Drosophila melanogaster apt Regulatory protein zeste [A0A0B4KGD0]

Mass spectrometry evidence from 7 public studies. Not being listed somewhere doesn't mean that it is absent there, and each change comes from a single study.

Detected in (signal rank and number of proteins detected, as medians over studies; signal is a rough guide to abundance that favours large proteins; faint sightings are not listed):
  testis — rank 3400 of 5700 (1 study)
  prepupa — rank 4700 of 6900 (1 study)

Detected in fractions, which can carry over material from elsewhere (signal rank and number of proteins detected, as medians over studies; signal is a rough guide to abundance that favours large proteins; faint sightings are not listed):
  embryo, nuclear matrix — rank 320 of 1300 (1 study)
  embryo, nucleus — rank 620 of 3600 (1 study)

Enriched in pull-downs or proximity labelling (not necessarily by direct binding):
  meta-loop anchor L34_A39 DNA vs control DNA pull-down, in DNA pull-downs of in vitro assembled chromatin from Drosophila melanogaster embryo extract incubated with adult head nuclear extract: 2x (n=3)
  meta-loop anchor L34_A42 DNA vs control DNA pull-down, in DNA pull-downs of in vitro assembled chromatin from Drosophila melanogaster embryo extract incubated with adult head nuclear extract: 2.9x (n=3)
  Nxf2-HA pull-down vs untagged control, in anti-HA pull-downs from Drosophila melanogaster: 5.5x (n=2)

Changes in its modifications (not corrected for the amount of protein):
  K182 SUMOylation (diGly remnant on lysine) (Q8MLR4): 6xHis-SUMO-TR pull-down vs wild-type control pull-down, in ovaries of adult Drosophila melanogaster, Ni-affinity purified and K-GG enriched: quantified only in His-SUMO (n=3)